# Mycolicibacterium smegmatis Triosephosphate isomerase (tpiA)

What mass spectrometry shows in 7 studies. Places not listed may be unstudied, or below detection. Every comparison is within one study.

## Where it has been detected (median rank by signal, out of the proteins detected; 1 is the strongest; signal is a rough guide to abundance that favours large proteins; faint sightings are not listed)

* cultured cells [#190 of 3200 (6 studies, 110 to 360)]

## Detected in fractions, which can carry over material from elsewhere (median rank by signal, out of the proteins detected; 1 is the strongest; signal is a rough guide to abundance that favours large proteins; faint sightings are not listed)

* cultured cells, soluble fraction [#170 of 1600 (1 study)]
* cultured cells, ribosomes [#890 of 3100 (1 study)]